**Secreted proteins of cultured mouse mast cells after DNP stimulation versus at rest**

Cultured mouse mast cells were challenged with the hapten antigen DNP, which triggers degranulation by crosslinking IgE bound to its high-affinity receptor, or were left unstimulated. Proteins released into the buffer were compared between the two conditions. Degranulation empties the secretory granules, which in mast cells are lysosome-related organelles.

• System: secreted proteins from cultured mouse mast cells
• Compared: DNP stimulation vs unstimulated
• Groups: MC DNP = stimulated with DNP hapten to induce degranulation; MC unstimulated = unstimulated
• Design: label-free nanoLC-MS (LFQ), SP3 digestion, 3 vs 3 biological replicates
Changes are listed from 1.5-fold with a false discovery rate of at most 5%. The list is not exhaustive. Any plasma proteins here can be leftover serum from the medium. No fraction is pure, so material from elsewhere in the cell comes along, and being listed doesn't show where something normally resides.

Of 305 proteins compared, 10 were higher and none lower in “MC DNP” than in “MC unstimulated”.

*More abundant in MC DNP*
Platelet-activating factor acetylhydrolase (Pla2g7) [Q60963]: 12x, 3/3 agree; Ganglioside GM2 activator (Gm2a) [Q60648]: 11x, 3/3 agree; Dipeptidyl peptidase 1 (Ctsc) [P97821]: 9.8x, 3/3 agree; Alpha-N-acetylgalactosaminidase (Naga) [Q9QWR8]: 9.6x, 3/3 agree; Protein CREG1 (Creg1) [O88668]: 8.7x, 3/3 agree; Ferritin heavy chain (Fth1) [P09528]: 8x, 3/3 agree; Beta-hexosaminidase subunit beta (Hexb) [P20060]: 7x, 3/3 agree; Putative phospholipase B-like 2 (Plbd2) [Q3TCN2]: 6.8x, 3/3 agree; Ferritin light chain 1 (Ftl1) [P29391]: 6x, 3/3 agree; Aminopeptidase N (Anpep) [P97449]: 3.4x, 3/3 agree.

Beta-hexosaminidase, the standard readout of mast cell degranulation, rises together with other lysosomal hydrolases including dipeptidyl peptidase 1, alpha-N-acetylgalactosaminidase, GM2 activator and phospholipase B-like 2. Both ferritin chains also increase in the supernatant.